Title: PF3D7_1348500 (TBC domain protein, putative) in Plasmodium falciparum

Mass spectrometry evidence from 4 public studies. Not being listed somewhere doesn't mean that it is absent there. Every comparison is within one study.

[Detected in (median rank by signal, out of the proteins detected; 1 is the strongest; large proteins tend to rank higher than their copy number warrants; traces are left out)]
  asexual blood stage (Plasmodium falciparum with Homo sapiens) | no. 2200 of 5900 (1 study)
  cultured cells (Plasmodium falciparum with Homo sapiens) | no. 1700 of 2500 (1 study)
  cultured cells | no. 2500 of 3900 (2 studies, 2400 to 2500)